# Chlorocebus sabaeus A0A0D9RM30, ATP binding cassette subfamily D member 1

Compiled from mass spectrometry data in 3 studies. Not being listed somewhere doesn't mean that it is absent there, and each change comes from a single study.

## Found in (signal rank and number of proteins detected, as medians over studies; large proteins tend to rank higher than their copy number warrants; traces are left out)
Vero E6 cells; rank 2000 of 5100 (2 studies, 1000 to 3000)
Vero E6 cells (Chlorocebus sabaeus with Severe acute respiratory syndrome coronavirus 2); rank 2100 of 5200 (2 studies, 1500 to 2700)
COS-7 cells; rank 4800 of 7900 (1 study)